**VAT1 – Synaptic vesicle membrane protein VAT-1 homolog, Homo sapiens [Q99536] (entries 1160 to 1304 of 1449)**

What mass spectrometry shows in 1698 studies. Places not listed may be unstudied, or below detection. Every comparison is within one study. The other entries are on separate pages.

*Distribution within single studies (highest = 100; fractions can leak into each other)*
- Jurkat cells 100, HepG2 cells 53, GAMG cells 46, U2OS cells 23, down to MCF7 cells 9
- HLE cells 100, SNU-387 cells 98, HepG2 cells 97, PLC/PRF/5 cells 97, down to SNU-182 cells 48
- NCI-H1975 cells culture medium 100, NCI-H23 cells culture medium 74, NCI-H1437 cells culture medium 44
- GIN8 cells 100, GIN28 cells 63, astrocytes 50, GIN31 cells 48
- GIN8 cells membranes 100, GIN28 cells membranes 61, GIN31 cells membranes 49, astrocytes membranes 47
- pancreatic stellate cells 100, PANC-1 and stellate cell co-culture 70, PANC-1 cells 41
- pancreatic stellate cells 100, PANC-1 and stellate cell co-culture 41, PANC-1 cells 26
- JHOC-5 cells 100, SK-OV-3 cells 44, CaOV3 cells 27, KURAMOCHI cells 27, down to OVSAHO cells 9
- gastric tumor tissue 100, gastric tumor stroma 43, gastric tumor tissue immune cells 18
- fractions of neural stem cells: cytosol 100, whole 87, nucleus 39
- BT-549 cells 100, MDA-MB-231 cells 98, MCF10A cells 41

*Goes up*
- 6 Gy irradiation (48 h) vs untreated, in PBRM1 knockout cells, in human 1BR3-hTERT immortalized fibroblasts: 1.5-fold (n=2)
- PeS-9 (4 µM, 48 h) vs DMSO vehicle, in human 22Rv1 prostate cancer cells: 1.7-fold (n=3)
- vemurafenib (24 h) vs untreated, in human A375 melanoma cells: 1.7-fold (n=3)
- actinomycin D + nutlin-3a vs untreated, in human A549 lung carcinoma cells (lysate): 1.8-fold (n=3)
- RTCB knockout vs non-targeting control, both pre-treated with interferon alpha, in human A549 lung adenocarcinoma cells pre-treated with interferon alpha: 1.7-fold (n=4)
- 24 h after induction vs uninduced, both DMSO vehicle, in chromatin fraction of human BLaER1 cells: 2.6-fold (n=3)
- 7 days storage vs immediate processing, citrate tube, in large extracellular vesicles isolated from blood plasma of healthy adults: 6.6-fold (n=3)
- bone marrow (immature) reticulocytes vs circulating reticulocytes, in human bone marrow reticulocytes vs human circulating reticulocytes isolated from peripheral blood: 2.3-fold (n=4)
- c9+FTLD-TDP vs healthy control, in brain tissue from human donors: 1.8-fold (n=10)
- BT-549 triple-negative breast cancer cells vs non-tumorigenic MCF-10A cells, in human BT-549 breast cancer cells vs human MCF-10A breast epithelial cells: 2.5-fold (n=9)
- SARS-CoV-2 infection (24 h) vs mock, in human Calu-3 cells: 1.6-fold (n=3)
- hESC-macrophage engraftment vs no macrophages, day 3, in engineered cardiac microtissues from human embryonic stem cell-derived cardiomyocytes and fibroblasts: 2.2-fold (n=7)
- hESC-macrophage engraftment vs no macrophages, day 14, in engineered cardiac microtissues from human embryonic stem cell-derived cardiomyocytes and fibroblasts: 2.4-fold (n=9)
- day 43 vs day 0 of differentiation, in human cerebral organoids derived from stem cells: 1.4-fold (n=4)
- day 70 vs day 0 of differentiation, in human cerebral organoids derived from stem cells: 1.3-fold (n=4)
- neurons vs neural progenitor cells, in cortical neurons differentiated from human induced pluripotent stem cells vs neural progenitor cells differentiated from human induced pluripotent stem cells: 4.7-fold (n=6)
- cortical organoids (IDMA medium) vs undifferentiated iPSCs, in 10-week cortical organoids differentiated from human induced pluripotent stem cells vs human induced pluripotent stem cells (UCLiOO017-A-1 line): 3-fold (n=3)
- cortical organoids (BrainPhys medium) vs undifferentiated iPSCs, in 10-week cortical organoids differentiated from human induced pluripotent stem cells vs human induced pluripotent stem cells (UCLiOO017-A-1 line): 3.9-fold (n=3)
- p53 and p62 double knockdown vs control shRNA, in cultured human cancer cells carrying mutant p53 R273H: 1.5-fold (n=2)
- Torin plus ATR inhibitor vs Torin alone, in cultured human cells (FamB set): 1.4-fold (n=4)
- STM METTL3 inhibitor vs DMSO, in cultured human cells: 1.4-fold (n=4)
- conversion into adipocyte-like cells vs non-converted fibroblasts, in normal human dermal fibroblasts cultured in vitro: 2.3-fold (n=6)
- 14 days of differentiation (PBS) vs undifferentiated, in human neural stem cells differentiated in culture for 14 days vs human neural stem cells in culture: 2.2-fold (n=3)
- 30 days of differentiation vs undifferentiated stem cells, in human neocortex-derived neuroepithelial stem cell cultures: 1.9-fold (n=3)
- 60 days of differentiation vs undifferentiated stem cells, in human neocortex-derived neuroepithelial stem cell cultures: 2.6-fold (n=3)
- 90 days of differentiation vs undifferentiated stem cells, in human neocortex-derived neuroepithelial stem cell cultures: 3.9-fold (n=3)
- 120 days of differentiation vs undifferentiated stem cells, in human neocortex-derived neuroepithelial stem cell cultures: 2.6-fold (n=2)
- doxycycline-induced EWSR1-ERG knockdown vs untreated, in human EW-3 Ewing sarcoma cells with doxycycline-inducible EWSR1-ERG shRNA: 1.5-fold (n=3)
- 5 µM DDI199 (48 h) vs untreated, in patient-derived GNS166 glioma stem cells: 2.2-fold (n=3)
- 5 µM FRB44 vs untreated, in patient-derived GNS166 glioma stem cells cultured as adherent neural stem cell cultures: 1.6-fold (n=4)
- 5 µM FRB56 vs untreated, in patient-derived GNS166 glioma stem cells cultured as adherent neural stem cell cultures: 1.6-fold (n=4)
- gefitinib-resistant HCC827/GR vs parental HCC827, in human HCC827 lung adenocarcinoma cells: 3.8-fold (n=3)
- CSC-enriched spheroids in serum-free 3D culture vs adherent parental cells in serum-containing medium, in human HCT116 colorectal cancer cells: 2-fold (n=3)
- Httex1 72Q-GFP vs GFP alone, in urea-soluble insoluble fraction of human HEK293 cells transfected with huntingtin exon 1 constructs: 2.7-fold (n=3)
- MRPS27 knockout vs wild type, in human HEK293 cells: 1.6-fold (n=4)
- MRPS31 knockout vs wild type, in human HEK293 cells: 1.5-fold (n=4)
- ATP5F1B knockout vs wild type, in human HEK293 cells: 1.6-fold (n=3)
- TSPAN2 overexpression vs CD63 overexpression, in extracellular vesicles from human HEK-293T cells: 1.5-fold (n=3)
- 14 days on 2D polystyrene vs day 0, in CD34-positive hematopoietic stem cells from mobilized peripheral blood of healthy donors, expanded in vitro: 2.1-fold (n=4)
- 14 days on 3D PDMS scaffolds vs day 0, in CD34-positive hematopoietic stem cells from mobilized peripheral blood of healthy donors, expanded in vitro: 2.3-fold (n=4)
- day 12 of HC3X differentiation vs day 0 undifferentiated, in human induced pluripotent stem cells undergoing hepatogenic differentiation: 2.8-fold (n=4)
- day 20 of HC3X differentiation vs day 0 undifferentiated, in human induced pluripotent stem cells undergoing hepatogenic differentiation: 3.4-fold (n=4)
- serum-free substitute vs fetal bovine serum at seeding, 1 week culture, in 3D spheroids of primary human hepatocytes: 1.9-fold (n=4)
- sodium butyrate (0.5 mM, 5 days) vs undifferentiated, in human HL-60 clone 15 cells: 1.5-fold (n=4)
- narciclasine (24 h) vs DMSO, in human HMC3 microglial cells: 1.7-fold (n=3)
- Torin2 (24 h) vs DMSO, in human HMC3 microglial cells: 1.9-fold (n=3)
- PHD2 and GSTP1 double knockout vs control, in human HT29 colorectal cancer cells: 1.8-fold (n=3)
- ionizing radiation-induced senescence vs proliferating cells, in human hTERT RPE-1 retinal pigment epithelial cells: 1.6-fold (n=4)
- day 7 vs day 0 of differentiation, in human imBMEP-A immortalized bone marrow erythroid progenitor cells: 2.1-fold (n=8)
- PHLDA1 silencing vs control shRNA, in human IMR-32 neuroblastoma cells stably transduced with shRNA lentivirus: 1.7-fold (n=5)
- replicative senescent vs proliferative, in NP-40-insoluble fraction of human IMR90 lung fibroblasts: 1.9-fold (n=4)
- replicative senescent vs proliferative, both ATP-supplemented, in NP-40-insoluble fraction of human IMR90 lung fibroblasts: 1.7-fold (n=4)
- replicative senescent vs proliferative, in NP-40-soluble fraction of human IMR90 lung fibroblasts: 1.5-fold (n=4)
- replicative senescent vs proliferative, both ATP-supplemented, in NP-40-soluble fraction of human IMR90 lung fibroblasts: 1.5-fold (n=4)
- replicative senescent vs proliferative, in total lysate of human IMR90 lung fibroblasts: 1.6-fold (n=4)
- serum starvation (0.01% FBS, 1 day) vs complete medium, in proliferative early-passage human IMR90 lung fibroblasts: 1.6-fold (n=3)
- induced hepatocytes vs iPSCs, both control, in induced hepatocytes differentiated from human iPSCs in culture vs human induced pluripotent stem cells: 7-fold (n=5)
- Ngn2-induced neurons (18 days) vs hiPSCs, in human hiPSC-derived Ngn2-induced neurons vs human hiPSCs: 3.7-fold (n=2)
- 9 days of differentiation vs undifferentiated iPSCs, in human iPSC-derived NGN2-induced glial-free excitatory neurons (igNeurons) differentiated from iPSCs: 4.2-fold (n=3)
- day 40 neurons vs undifferentiated iPSCs, in human iPSC-derived NGN2-induced glial-free excitatory neurons (igNeurons) differentiated from iPSCs: 4.9-fold (n=3)
- day 7 of neuronal induction vs undifferentiated iPSCs, in human iPSC-derived cells carrying doxycycline-inducible NGN2, cultured feeder-free: 4-fold (n=3)
- day 14 of neuronal induction vs undifferentiated iPSCs, in human iPSC-derived cells carrying doxycycline-inducible NGN2, cultured feeder-free: 4.2-fold (n=3)
- iPSC-derived endothelial cells (day 21) vs undifferentiated iPSCs, in human iPSC-derived endothelial cells vs human induced pluripotent stem cells: 3.4-fold (n=3)
- day 17 of differentiation vs day 0, in human induced pluripotent stem cells differentiated into keratinocytes in culture: 2-fold (n=5)
- day 7 of neuronal differentiation vs undifferentiated iPSCs, in human KOLF2.1J iPSCs differentiated into neurons in culture: 2.4-fold (n=5)
- day 10 of neuronal differentiation vs undifferentiated iPSCs, in human KOLF2.1J iPSCs differentiated into neurons in culture: 4.1-fold (n=5)
- day 14 of neuronal differentiation vs undifferentiated iPSCs, in human KOLF2.1J iPSCs differentiated into neurons in culture: 5.4-fold (n=5)
- day 21 of neuronal differentiation vs undifferentiated iPSCs, in human KOLF2.1J iPSCs differentiated into neurons in culture: 5-fold (n=5)
- day 28 of neuronal differentiation vs undifferentiated iPSCs, in human KOLF2.1J iPSCs differentiated into neurons in culture: 5.1-fold (n=5)
- day 4 of differentiation vs day 0 iPSCs, in human Ff-I01 iPSCs differentiated into hepatocyte-like cells in 2D culture: 1.5-fold (n=2)
- day 9 of differentiation vs day 0 iPSCs, in human Ff-I01 iPSCs differentiated into hepatocyte-like cells in 2D culture: 1.4-fold (n=3)
- day 11 of differentiation vs day 0 iPSCs, in human Ff-I01 iPSCs differentiated into hepatocyte-like cells in 2D culture: 1.4-fold (n=3)
- day 13 of differentiation vs day 0 iPSCs, in human Ff-I01 iPSCs differentiated into hepatocyte-like cells in 2D culture: 1.7-fold (n=3); this study has 2 more such comparisons
- MYLIP knockdown vs non-targeting control, in lysosomes isolated by Lyso-IP from human K562 CRISPRi cells (total lysosomal extract): 1.5-fold (n=3)
- imatinib vs untreated in K562, in human K562 chronic myeloid leukemia cells and their imatinib-resistant derivative ImR: 1.3-fold (n=4)
- differentiation day 3 (72 h) vs proliferating myoblasts (day -1), in immortalized human KM155C25 skeletal muscle satellite cells: 1.4-fold (n=3)
- differentiation day 4 (96 h) vs proliferating myoblasts (day -1), in immortalized human KM155C25 skeletal muscle satellite cells: 1.5-fold (n=3)
- severe alcohol-related hepatitis vs healthy liver, in RIPA-soluble protein fraction of human liver tissue: 2.2-fold (n=11)
- severe alcohol-related hepatitis vs alcohol-related cirrhosis, in RIPA-soluble protein fraction of human liver tissue: 1.6-fold (n=12)
- apalutamide-resistant vs parental, in human LNCaP prostate cancer cells grown as 3D organoids in matrix: 1.6-fold (n=4)
- 10 nM R1881 vs ethanol vehicle, in human LNCaP cells grown in charcoal-stripped serum medium: 1.9-fold (n=3)
- day 15 of differentiation vs day 0, wild type, in human LUHMES cells differentiated towards neurons in culture: 5.4-fold (n=3)
- M1 macrophages vs monocytes, in monocyte-derived myeloid cells from healthy human blood donors vs monocytes from healthy human blood donors: 5.8-fold (n=3)
- M2 macrophages vs monocytes, in monocyte-derived myeloid cells from healthy human blood donors vs monocytes from healthy human blood donors: 5.7-fold (n=3)
- TGF-β1 (10 days) vs untreated, in human MCF10A cells: 2.6-fold (n=2)
- CD44 siRNA knockdown vs control, in human MDA-MB-231 breast cancer cells: 1.3-fold (n=3)
- palbociclib (7 days) vs DMSO, in serum-containing medium, in human MDA-MB-231 breast cancer cells: 2.1-fold (n=2)
- palbociclib (7 days) vs DMSO, serum-free medium for the last 24 h, in human MDA-MB-231 breast cancer cells: 2.1-fold (n=3)
- palbociclib (7 days) vs DMSO, in serum-free culture medium of human MDA-MB-231 breast cancer cells: 1.9-fold (n=3)
- MDA-MB-231 triple-negative breast cancer cells vs non-tumorigenic MCF-10A cells, in human MDA-MB-231 breast cancer cells vs human MCF-10A breast epithelial cells: 2.3-fold (n=9)
- radioresistant vs parental (radiosensitive), in human MDA-MB-231 triple-negative breast cancer cells: 2.1-fold (n=3)
- 100 nM crenolanib vs DMSO control, in extracellular vesicles secreted by human MOLM-14 acute myeloid leukemia cells: 2-fold (n=3)
- 10 nM crenolanib plus 50 nM HPI-1 vs DMSO control, in extracellular vesicles secreted by human MOLM-14 acute myeloid leukemia cells: 1.8-fold (n=3)
- differentiation time point 10 vs time point 1, in human iPSC-derived patterned motor neurons: 2.2-fold (n=2)
- SKAP2 knockout vs wild type, in human NB4 promyelocytic leukemia cells differentiated with ATRA for 7 days: 2.5-fold (n=3)
- 3D neurosphere culture vs 2D monolayer culture, in iPSC-derived neural stem cells from human donors: 1.9-fold (n=5)
- RMC-7977 (168 h) vs DMSO, in human PANC-1 pancreatic cancer cells: 2.2-fold (n=3)
- JWJ-01-306 (5 days) vs DMSO, in human pancreatic ductal adenocarcinoma cells: 1.5-fold (n=3)
- 500 nM brequinar (7 days) vs DMSO, in human PaTu-8902 pancreatic cancer cells: 1.6-fold (n=3)
- 5 uM brequinar (7 days) vs DMSO, in human PaTu-8902 pancreatic cancer cells: 2.6-fold (n=3)
- PC3 prostate cancer cells vs benign RWPE-1 cells, both in MEM, in human PC3 prostate cancer cells vs human RWPE-1 benign prostate epithelial cells: 2.8-fold (n=3)
- compound T (48 h) vs DMSO, in human PC3 cells: 1.5-fold (n=3)
- doxycycline-induced EWSR1-FLI1 knockdown vs untreated, in human RD-ES Ewing sarcoma cells with doxycycline-inducible EWSR1-FLI1 shRNA: 1.6-fold (n=3)
- day 3 vs day 0 of neuronal induction, 2D culture, in human ReNcell neural stem cells differentiated into neurons: 1.6-fold (n=2)
- day 8 vs day 0 of neuronal induction, 2D culture, in human ReNcell neural stem cells differentiated into neurons: 1.8-fold (n=2)
- day 18 vs day 0 of neuronal induction, 2D culture, in human ReNcell neural stem cells differentiated into neurons: 1.8-fold (n=2)
- day 3 vs day 0 of neuronal induction, 3D culture, in human ReNcell neural stem cells differentiated into neurons: 1.4-fold (n=2)
- palbociclib 6 days vs 2 days, in human RPE1 cells arrested in G1 with palbociclib: 1.5-fold (n=3)
- FLCN knockout vs FLCN wild-type, in human RPTEC/TERT1 renal proximal tubular epithelial cells: 3.8-fold (n=3)
- retinoic acid (7 days) vs vehicle, in human SH-SY5Y neuroblastoma cells: 2.1-fold (n=3)
- differentiated vs undifferentiated, wild type, in human SH-SY5Y neuroblastoma cells: 1.7-fold (n=3)
- FT671 vs DMSO, undifferentiated, in human SH-SY5Y neuroblastoma cells: 2.6-fold (n=3)
- retinoic acid then retinoic acid plus TPA in 10% FBS for 6 days vs undifferentiated, in human SH-SY5Y neuroblastoma cells: 1.8-fold (n=3)
- retinoic acid in 3% FBS for 6 days vs undifferentiated, in human SH-SY5Y neuroblastoma cells: 1.7-fold (n=3)
- retinoic acid then retinoic acid plus TPA in 3% FBS for 6 days vs undifferentiated, in human SH-SY5Y neuroblastoma cells: 2.1-fold (n=3)
- differentiation for 10 days vs undifferentiated, wild type, in human SH-SY5Y neuroblastoma cells: 2.5-fold (n=3)
- MZ1-resistant vs parental, in human SUM159 breast cancer cells: 2-fold (n=4)
- postoperative leakage vs no leakage, day 3 after surgery, in postoperative abdominal drain fluid from patients after pancreatic surgery: 1.5-fold (n=14)
- semantic dementia vs non-demented controls, in laser-microdissected grey matter of temporal cortex from human post-mortem brain: 2.3-fold (n=22)
- early-onset Alzheimer's disease vs age-matched cognitively unimpaired younger controls, in post-mortem middle temporal lobe grey matter from human donors: 2-fold (n=11)
- TNF plus cycloheximide (4 h) vs before treatment, in culture supernatant of human THP-1 cells: 1.8-fold (n=4)
- PMA-differentiated M0 macrophages vs undifferentiated THP-1 monocytes, in PMA-differentiated human THP-1 macrophages vs human THP-1 cells: 3-fold (n=3)
- temozolomide for 10 days vs untreated, in human U251 glioblastoma cells under continuous temozolomide treatment: 1.7-fold (n=5)
- U266 EVs vs MM.1s EVs, in extracellular vesicles from human U266 multiple myeloma cells vs extracellular vesicles from human MM.1s multiple myeloma cells: 30-fold (n=3)
- H2O2 (60 min) vs untreated, in chromatin fraction of human U2OS cells: 1.7-fold (n=4)
- 1 mM glyoxal (48 h) vs untreated, in primary human umbilical vein endothelial cells (HUVEC): 1.7-fold (n=4)
- 1 mM glyoxal (48 h) vs untreated, in primary human umbilical vein endothelial cells (HUVEC) cultured in vitro: 1.6-fold (n=4)
- GRASP55 knockout vs wild type, in secreted proteins in culture medium of human WI-26 fibroblasts: 2.1-fold (n=4)
- aging vs control, in human WI-38 fibroblast cells: 2.4-fold

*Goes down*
- 22Rv1 prostate cancer cells vs benign RWPE-1 cells, both in MEM, in human 22Rv1 prostate cancer cells vs human RWPE-1 benign prostate epithelial cells: 1.6-fold (n=3)
- PTGES3 CRISPRi knockdown vs control sgRNA, in human 22Rv1 prostate cancer cells expressing CRISPRi: 1.8-fold (n=3)
- SARS-CoV-2 infection vs mock, in primary human brain astrocytes cultured from healthy cortical tissue: 1.6-fold (n=3)
- HIV-1 and SARS-CoV-2 co-infection vs mock, in primary human brain astrocytes cultured from healthy cortical tissue: 2-fold (n=3)
- EBV infection (2 days) vs uninfected, in primary B cells isolated from human peripheral blood and cultured: 1.7-fold (n=3)